# Small molecules in white quadriceps muscle of fasted wild-type male mice (GC-TOF-MS)

White portions of the quadriceps were taken from wild-type male mice aged 45 to 50 days after a 12-hour overnight fast and snap-frozen. Polar metabolites were extracted with methanol, water and chloroform, chemically derivatized and measured by gas chromatography–time-of-flight mass spectrometry with electron ionization. This derivatization method suits small acids, amino acids, sugars and free fatty acids, and does not capture most lipids or nucleotides.

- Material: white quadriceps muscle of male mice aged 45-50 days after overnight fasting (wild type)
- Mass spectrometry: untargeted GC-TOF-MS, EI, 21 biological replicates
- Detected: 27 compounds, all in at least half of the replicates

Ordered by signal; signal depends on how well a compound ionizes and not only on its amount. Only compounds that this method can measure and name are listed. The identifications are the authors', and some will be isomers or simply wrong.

Lactic acid; Phosphoric acid; Alanine; Glycine; Oxalic acid; Pyroglutamic acid; Urea; Palmitic acid; Proline; Valine; Succinic acid; Glycerol; Leucine; Malic acid; Stearic acid; Isoleucine; Mannose; Hydroxyproline; Fumaric acid or Maleic acid; Aminomalonic acid; Oleic acid; Threonine; N-Acetylglucosamine; Aspartic acid; Glyceric acid; Serine; Glycolic acid.

Lactic acid leads the list, as expected for glycolytic fast-twitch muscle, and it is followed by phosphate and the small amino acids alanine and glycine. Tricarboxylic acid cycle intermediates such as succinate, malate and fumarate (not distinguished from maleate) appear at much lower levels. Lactate and succinate can keep changing in tissue in the minutes after death, so their levels partly reflect how quickly the muscle was frozen.